**CT83 – Kita-kyushu lung cancer antigen 1 in Homo sapiens**

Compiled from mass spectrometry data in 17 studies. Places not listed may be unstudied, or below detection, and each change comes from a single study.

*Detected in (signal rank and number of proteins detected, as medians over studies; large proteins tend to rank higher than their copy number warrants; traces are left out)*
sperm: no. 750 of 4000 (7 studies, 540 to 1600)
semen: no. 1100 of 1800 (1 study)
OV231 cells: no. 2800 of 7200 (1 study)
NCI-H1975 cells: no. 3800 of 7900 (1 study)
MDA-MB-468 cells: no. 4800 of 11000 (1 study)
MCF-7 cells: no. 4600 of 7200 (3 studies, 2600 to 4900)
OV81.2 cells: no. 5000 of 7200 (1 study)

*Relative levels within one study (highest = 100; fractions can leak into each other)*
HCC1954 cells 100, HCC1937 cells 88, HCC70 cells 77, HCC1569 cells 29, down to SK-BR-3 cells 21
HCC38 cells 100, HCC1143 cells 66, T47D cells 20, MCF7 cells 20, down to BT-20 cells 12
HCC1937 cells 100, MDA-MB-468 cells 81, HCC2157 cells 77, HCC1599 cells 67, down to MDA-MB-453 cells 25
NCI-H1975 cells 100, MCF7 cells 36

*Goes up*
ancestral SARS-CoV-2 (3 days) vs not infected [human Calu-3 lung adenocarcinoma cells]: 1.3x (n=3)
alpha variant SARS-CoV-2 (7 days) vs not infected [human Calu-3 lung adenocarcinoma cells]: 1.5x (n=3)
long-term estrogen-deprived (LTED) vs parental, both serum-starved and unstimulated [human MCF7 breast cancer cells]: 1.8x (n=3)
long-term estrogen-deprived (LTED) cells in their own estrogen-free medium vs parental cells in normal medium [human MCF7 breast cancer cells]: 1.9x (n=3)
long-term estrogen deprivation vs parental regular medium [human MCF7 breast cancer cells]: 1.8x (n=3)

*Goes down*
tamoxifen-resistant (TAMR) vs parental, both serum-starved and unstimulated [human MCF7 breast cancer cells]: 1.7x (n=3)

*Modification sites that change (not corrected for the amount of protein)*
S107 phosphorylation (Q5H943): MRTX1257 (72 h) vs DMSO [human SW837 colorectal cancer cells]: 2x higher (n=4)